# Ddx3x, ATP-dependent RNA helicase DDX3X, Cricetulus griseus

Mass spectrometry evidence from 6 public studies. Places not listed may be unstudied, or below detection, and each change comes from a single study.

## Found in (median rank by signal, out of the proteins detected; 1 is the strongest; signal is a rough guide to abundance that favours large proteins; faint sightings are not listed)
- CHO-K1GS cells [#70 of 4700 (1 study)]
- CHO-K1 cells [#90 of 3000 (5 studies, 67 to 130)]
- CHO cells [#250 of 1100 (1 study)]